# Caenorhabditis elegans F44E2.6 (Probable methionine-R-sulfoxide reductase B)

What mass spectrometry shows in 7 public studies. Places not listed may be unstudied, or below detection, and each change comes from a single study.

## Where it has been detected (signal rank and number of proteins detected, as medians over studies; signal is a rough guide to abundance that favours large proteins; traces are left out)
• whole organism | no. 2400 of 5100 (3 studies, 2400 to 2600)
• L4 larva | no. 2800 of 6000 (1 study)
• whole body | no. 3000 of 5200 (3 studies, 2000 to 3000)
• whole animal | no. 3800 of 6000 (1 study)

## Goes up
• whole adult C. elegans worms | daf-2(e1370) vs wild type, both at day 15 of adulthood | 1.9-fold (n=4)